**Homo sapiens KRT75 (Keratin, type II cytoskeletal 75) [O95678]**

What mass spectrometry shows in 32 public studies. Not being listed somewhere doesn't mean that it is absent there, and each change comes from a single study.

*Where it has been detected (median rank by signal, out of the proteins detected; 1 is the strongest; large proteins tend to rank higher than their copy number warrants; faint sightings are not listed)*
- head and neck squamous cell carcinoma tumor  #9 of 9200 (1 study)
- HSC-6 cells  #10 of 3200 (1 study)
- stratum corneum  #16 of 3500 (1 study)
- hair shaft  #22 of 440 (3 studies, 19 to 32)
- keratinocytes  #70 of 4400 (2 studies, 60 to 81)
- SCC-25 cells  #150 of 3300 (1 study)
- melanoma  #270 of 6100 (2 studies, 140 to 390)
- skin  #380 of 2900 (5 studies, 140 to 630)
- SiHa cells  #280 of 1400 (1 study)
- epidermis of skin equivalent  #500 of 3700 (1 study)
- epidermal keratinocytes  #430 of 2100 (2 studies, 350 to 510)
- esophagus  #800 of 2600 (4 studies, 430 to 3900)
- oral squamous cell carcinoma  #1200 of 4600 (1 study)
- epidermis  #820 of 1900 (1 study)
- HaCaT cells  #2200 of 5800 (2 studies, 300 to 4100)
- melanoma tumor  #1800 of 2700 (1 study)
- organotypic epidermis  #3100 of 6700 (1 study)
- skin organoid epidermis  #3800 of 7100 (1 study)
- N/TERT-1 keratinocytes  #4200 of 6900 (1 study)
- skin tumor  #4300 of 6500 (1 study)

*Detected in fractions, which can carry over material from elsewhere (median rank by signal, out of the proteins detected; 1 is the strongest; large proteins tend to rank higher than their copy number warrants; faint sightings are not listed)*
- keratinocytes, culture medium  #110 of 1200 (1 study)

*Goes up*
- laser-microdissected inner epidermis (excluding stratum corneum) of human skin biopsies | lesional vs non-lesional skin of psoriasis patients | 3.5× (n=8)
- laser-microdissected inner epidermis (excluding stratum corneum) of human skin biopsies | lesional psoriasis skin vs healthy control skin | 10× (n=8)

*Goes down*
- esophageal biopsies from humans | Barrett's esophagus vs normal esophagus | 8.2× (n=5)

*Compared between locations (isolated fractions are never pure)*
- Homo sapiens | SCC-25 cells vs HSC-6 cells | 9.6× lower (n=3)